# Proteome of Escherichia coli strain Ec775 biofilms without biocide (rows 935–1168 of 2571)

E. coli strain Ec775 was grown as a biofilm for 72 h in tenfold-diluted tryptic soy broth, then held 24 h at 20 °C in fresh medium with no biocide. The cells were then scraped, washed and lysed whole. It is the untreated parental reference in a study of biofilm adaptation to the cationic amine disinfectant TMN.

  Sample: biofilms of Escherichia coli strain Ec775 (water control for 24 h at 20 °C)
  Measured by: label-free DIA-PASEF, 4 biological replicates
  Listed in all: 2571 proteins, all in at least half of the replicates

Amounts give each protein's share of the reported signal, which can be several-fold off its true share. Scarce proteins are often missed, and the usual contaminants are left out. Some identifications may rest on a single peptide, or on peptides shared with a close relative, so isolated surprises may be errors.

rank	gene	description	share (ppm)
935	cysJ	Sulfite reductase [NADPH] flavoprotein alpha-component	160
936	elbB	Glyoxalase ElbB	160
937	ghrB	Glyoxylate/hydroxypyruvate reductase B	160
938	hemC	Porphobilinogen deaminase	160
939	ycaR	UPF0434 protein YcaR	160
940	prkB	Probable phosphoribulokinase	160
941	alr	Alanine racemase, biosynthetic	160
942	glpA	Anaerobic glycerol-3-phosphate dehydrogenase subunit A	150
943	folC	Dihydrofolate synthase/folylpolyglutamate synthase	150
944	yihR	Uncharacterized protein YihR	150
945	pfkB	ATP-dependent 6-phosphofructokinase isozyme 2	150
946	yhjG	AsmA family protein YhjG	150
947	fdoG	Formate dehydrogenase-O major subunit	150
948	nlpD	Murein hydrolase activator NlpD	150
949	ycjX	Ras-like GTPase YcjX	150
950	yidA	Sugar phosphatase YidA	150
951	ydiZ	Uncharacterized protein YdiZ	150
952	yhcO	Uncharacterized protein YhcO	150
953	dxs	1-deoxy-D-xylulose-5-phosphate synthase	150
954	gmd	GDP-mannose 4,6-dehydratase	150
955	yehS	Uncharacterized protein YehS	150
956	ppx	Exopolyphosphatase	150
957	bglX	Periplasmic beta-glucosidase	150
958	yihT	Sulfofructosephosphate aldolase	150
959	murD	UDP-N-acetylmuramoylalanine--D-glutamate ligase	150
960	rsmG	Ribosomal RNA small subunit methyltransferase G	150
961	ispU	Ditrans,polycis-undecaprenyl-diphosphate synthase ((2E,6E)-farnesyl-diphosphate specific)	150
962	mreC	Cell shape-determining protein MreC	150
963	parC	DNA topoisomerase 4 subunit A	150
964	cysG	Siroheme synthase	150
965	yjdI	Uncharacterized protein YjdI	150
966	cysD	Sulfate adenylyltransferase subunit 2	150
967	dcuC	Anaerobic C4-dicarboxylate transporter DcuC	150
968	sseA	3-mercaptopyruvate sulfurtransferase	150
969	ydhQ	Protein YdhQ	150
970	murC	UDP-N-acetylmuramate--L-alanine ligase	150
971	lsrF	3-hydroxy-5-phosphonooxypentane-2,4-dione thiolase	150
972	hdhA	7alpha-hydroxysteroid dehydrogenase	150
973	gss	Bifunctional glutathionylspermidine synthetase/amidase	150
974	lpxC	UDP-3-O-acyl-N-acetylglucosamine deacetylase	140
975	ycfH	Uncharacterized metal-dependent hydrolase YcfH	140
976	ispA	Farnesyl diphosphate synthase	140
977	aroH	Phospho-2-dehydro-3-deoxyheptonate aldolase, Trp-sensitive	140
978	hybC	Hydrogenase-2 large chain	140
979	ribD	Riboflavin biosynthesis protein RibD	140
980	fabY	Probable acyltransferase FabY	140
981	dnaX	DNA polymerase III subunit tau	140
982	grxD	Glutaredoxin 4	140
983	oppD	Oligopeptide transport ATP-binding protein OppD	140
984	rluC	Ribosomal large subunit pseudouridine synthase C	140
985	ygeW	Putative carbamoyltransferase YgeW	140
986	hyaA	Hydrogenase-1 small chain	140
987	fadH	2,4-dienoyl-CoA reductase [(2E)-enoyl-CoA-producing]	140
988	dtpA	Dipeptide and tripeptide permease A	140
989	ftsX	Cell division protein FtsX	140
990	ypfJ	Uncharacterized protein YpfJ	140
991	glnP	Glutamine transport system permease protein GlnP	140
992	ubiD	3-octaprenyl-4-hydroxybenzoate carboxy-lyase	140
993	yfeX	Dye-decolorizing peroxidase YfeX	140
994	rlmI	Ribosomal RNA large subunit methyltransferase I	140
995	dppD	Dipeptide transport ATP-binding protein DppD	140
996	sufS	Cysteine desulfurase	140
997	focA	Formate channel FocA	140
998	pepP	Xaa-Pro aminopeptidase	140
999	rsmF	Ribosomal RNA small subunit methyltransferase F	140
1000	yqcA	Flavodoxin YqcA	140
1001	yqjC	Protein YqjC	140
1002	glpX	Fructose-1,6-bisphosphatase 1 class 2	140
1003	yejK	Nucleoid-associated protein YejK	140
1004	fadA	3-ketoacyl-CoA thiolase FadA	140
1005	galM	Aldose 1-epimerase	140
1006	fumA	Fumarate hydratase class I, aerobic	130
1007	tatA	Sec-independent protein translocase protein TatA	130
1008	ychN	Protein YchN	130
1009	fucO	Lactaldehyde reductase	130
1010	napA	Periplasmic nitrate reductase	130
1011	mcbR	HTH-type transcriptional regulator McbR	130
1012	dnaA	Chromosomal replication initiator protein DnaA	130
1013	mlaF	Intermembrane phospholipid transport system ATP-binding protein MlaF	130
1014	patZ	Peptidyl-lysine N-acetyltransferase PatZ	130
1015	yfeY	Uncharacterized protein YfeY	130
1016	hscA	Chaperone protein HscA	130
1017	aroD	3-dehydroquinate dehydratase	130
1018	hisI	Histidine biosynthesis bifunctional protein HisIE	130
1019	ptsN	Nitrogen regulatory protein	130
1020	pcnB	Poly(A) polymerase I	130
1021	phrB	Deoxyribodipyrimidine photo-lyase	130
1022	asnA	Aspartate--ammonia ligase	130
1023	ibpA	Small heat shock protein IbpA	130
1024	ybhC	Putative acyl-CoA thioester hydrolase YbhC	130
1025	fabR	HTH-type transcriptional repressor FabR	130
1026	oppF	Oligopeptide transport ATP-binding protein OppF	130
1027	bcsE	Cyclic di-GMP binding protein BcsE	130
1028	purN	Phosphoribosylglycinamide formyltransferase	130
1029	ppsR	Phosphoenolpyruvate synthase regulatory protein	130
1030	sufA	Iron-sulfur cluster assembly protein SufA	130
1031	ybdK	Putative glutamate--cysteine ligase 2	130
1032	dadA	D-amino acid dehydrogenase	130
1033	rlmH	Ribosomal RNA large subunit methyltransferase H	130
1034	fdx	2Fe-2S ferredoxin	130
1035	yjdJ	Uncharacterized protein YjdJ	130
1036	gdhA	NADP-specific glutamate dehydrogenase	130
1037	curA	NADPH-dependent curcumin reductase	130
1038	arcB	Aerobic respiration control sensor protein ArcB	130
1039	pepE	Peptidase E	130
1040	fadI	3-ketoacyl-CoA thiolase FadI	130
1041	sopB	Protein SopB	130
1042	ribF	Bifunctional riboflavin kinase/FMN adenylyltransferase	130
1043	mglC	Galactose/methyl galactoside import permease protein MglC	130
1044	gltJ	Glutamate/aspartate import permease protein GltJ	130
1045	rimO	Ribosomal protein uS12 methylthiotransferase RimO	130
1046	era	GTPase Era	130
1047	alaC	Glutamate-pyruvate aminotransferase AlaC	130
1048	yibH	Inner membrane protein YibH	130
1049	prpD	2-methylcitrate dehydratase	130
1050	ybaK	Cys-tRNA(Pro)/Cys-tRNA(Cys) deacylase YbaK	120
1051	ygiB	UPF0441 protein YgiB	120
1052	zapD	Cell division protein ZapD	120
1053	lpxM	Lipid A biosynthesis myristoyltransferase	120
1054	gpmB	Probable phosphoglycerate mutase GpmB	120
1055	ybbO	Uncharacterized oxidoreductase YbbO	120
1056	ybjQ	UPF0145 protein YbjQ	120
1057	zipA	Cell division protein ZipA	120
1058	arnA	Bifunctional polymyxin resistance protein ArnA	120
1059	paeA	Polyamine export protein	120
1060	rapZ	RNase adapter protein RapZ	120
1061	ydhV	Uncharacterized oxidoreductase YdhV	120
1062	potA	Spermidine/putrescine import ATP-binding protein PotA	120
1063	yaaA	DNA-binding and peroxide stress resistance protein YaaA	120
1064	tam	Trans-aconitate 2-methyltransferase	120
1065	uspA	Universal stress protein A	120
1066	yggT	Uncharacterized protein YggT	120
1067	dapE	Succinyl-diaminopimelate desuccinylase	120
1068	putP	Sodium/proline symporter	120
1069	iclR	Transcriptional repressor IclR	120
1070	yceM	Putative oxidoreductase YceM	120
1071	proP	Proline/betaine transporter	120
1072	yjdC	HTH-type transcriptional regulator YjdC	120
1073	ygiQ	UPF0313 protein YgiQ	120
1074	nadC	Nicotinate-nucleotide pyrophosphorylase [carboxylating]	120
1075	yejF	Uncharacterized ABC transporter ATP-binding protein YejF	120
1076	murE	UDP-N-acetylmuramoyl-L-alanyl-D-glutamate--2,6-diaminopimelate ligase	120
1077	cpoB	Cell division coordinator CpoB	120
1078	ydfG	NADP-dependent 3-hydroxy acid dehydrogenase YdfG	120
1079	ftsN	Cell division protein FtsN	120
1080	gltD	Glutamate synthase [NADPH] small chain	120
1081	dctA	Aerobic C4-dicarboxylate transport protein	120
1082	ydiJ	D-2-hydroxyglutarate dehydrogenase	120
1083	treC	Trehalose-6-phosphate hydrolase	120
1084	thiI	tRNA sulfurtransferase	120
1085	rseB	Sigma-E factor regulatory protein RseB	120
1086	ahpF	Alkyl hydroperoxide reductase subunit F	120
1087	rng	Ribonuclease G	120
1088	fkpB	FKBP-type 16 kDa peptidyl-prolyl cis-trans isomerase	120
1089	gppA	Guanosine-5'-triphosphate,3'-diphosphate pyrophosphatase	120
1090	tesA	Thioesterase 1/protease 1/lysophospholipase L1	120
1091	znuA	High-affinity zinc uptake system protein ZnuA	110
1092	fadM	Long-chain acyl-CoA thioesterase FadM	110
1093	ycgM	Oxaloacetate tautomerase YcgM	110
1094	yfiH	Purine nucleoside phosphorylase YfiH	110
1095	cstA	Peptide transporter CstA	110
1096	dapF	Diaminopimelate epimerase	110
1097	cysE	Serine acetyltransferase	110
1098	yciK	Uncharacterized oxidoreductase YciK	110
1099	mtfA	Mlc titration factor A	110
1100	djlA	Co-chaperone protein DjlA	110
1101	dsbG	Thiol:disulfide interchange protein DsbG	110
1102	cysN	Sulfate adenylyltransferase subunit 1	110
1103	mipA	MltA-interacting protein	110
1104	yiaD	Probable lipoprotein YiaD	110
1105	entB	Enterobactin synthase component B	110
1106	murG	UDP-N-acetylglucosamine--N-acetylmuramyl-(pentapeptide) pyrophosphoryl-undecaprenol N-acetylglucosamine transferase	110
1107	amn	AMP nucleosidase	110
1108	uxuA	Mannonate dehydratase	110
1109	hybO	Hydrogenase-2 small chain	110
1110	ybiU	Uncharacterized protein YbiU	110
1111	emrA	Multidrug export protein EmrA	110
1112	hemE	Uroporphyrinogen decarboxylase	110
1113	rsmB	Ribosomal RNA small subunit methyltransferase B	110
1114	rimL	Ribosomal-protein-serine acetyltransferase	110
1115	ydeI	Uncharacterized protein YdeI	110
1116	ssnA	Putative aminohydrolase SsnA	110
1117	uxuB	D-mannonate oxidoreductase	110
1118	mukB	Chromosome partition protein MukB	110
1119	trmA	tRNA/tmRNA (uracil-C(5))-methyltransferase	110
1120	fiu	Catecholate siderophore receptor Fiu	110
1121	yaiL	Uncharacterized protein YaiL	110
1122	hscB	Co-chaperone protein HscB	110
1123	asmA	Protein AsmA	110
1124	nadK	NAD kinase	110
1125	lexA	LexA repressor	110
1126	csgB	Minor curlin subunit	110
1127	thrA	Bifunctional aspartokinase/homoserine dehydrogenase 1	110
1128	nanQ	N-acetylneuraminate anomerase NanQ	110
1129	waaG	Lipopolysaccharide glucosyltransferase WaaG	110
1130	lldD	L-lactate dehydrogenase	110
1131	waaJ	Lipopolysaccharide 1,2-glucosyltransferase	110
1132	yadG	Uncharacterized ABC transporter ATP-binding protein YadG	110
1133	bcsZ	Endoglucanase	110
1134	tmk	Thymidylate kinase	110
1135	corC	Magnesium and cobalt efflux protein CorC	110
1136	eptC	Phosphoethanolamine transferase EptC	110
1137	plsC	1-acyl-sn-glycerol-3-phosphate acyltransferase	110
1138	cspD	Cold shock-like protein CspD	110
1139	ytfP	Gamma-glutamylcyclotransferase family protein YtfP	110
1140	lasT	Uncharacterized tRNA/rRNA methyltransferase LasT	110
1141	hisC	Histidinol-phosphate aminotransferase	110
1142	cysM	Cysteine synthase B	100
1143	yfcD	Uncharacterized Nudix hydrolase YfcD	100
1144	recR	Recombination protein RecR	100
1145	hemG	Protoporphyrinogen IX dehydrogenase [quinone]	100
1146	sppA	Protease 4	100
1147	btsT	Pyruvate/proton symporter BtsT	100
1148	rpoE	ECF RNA polymerase sigma-E factor	100
1149	tehB	Tellurite methyltransferase	100
1150	nudJ	Phosphatase NudJ	100
1151	glpR	Glycerol-3-phosphate regulon repressor	100
1152	dedD	Cell division protein DedD	100
1153	nlpA	Lipoprotein 28	100
1154	lptG	Lipopolysaccharide export system permease protein LptG	100
1155	bcsC	Cellulose synthase operon protein C	100
1156	yegS	Lipid kinase YegS	100
1157	mdtF	Multidrug resistance protein MdtF	100
1158	thiL	Thiamine-monophosphate kinase	100
1159	pldA	Phospholipase A1	100
1160	phoH	Protein PhoH	100
1161	nuoN	NADH-quinone oxidoreductase subunit N	100
1162	yfaY	NMN amidohydrolase-like protein YfaY	100
1163	galT	Galactose-1-phosphate uridylyltransferase	100
1164	narQ	Nitrate/nitrite sensor protein NarQ	100
1165	bepA	Beta-barrel assembly-enhancing protease	100
1166	selB	Selenocysteine-specific elongation factor	100
1167	ydjA	Putative NAD(P)H nitroreductase YdjA	100
1168	lolC	Lipoprotein-releasing system transmembrane protein LolC	100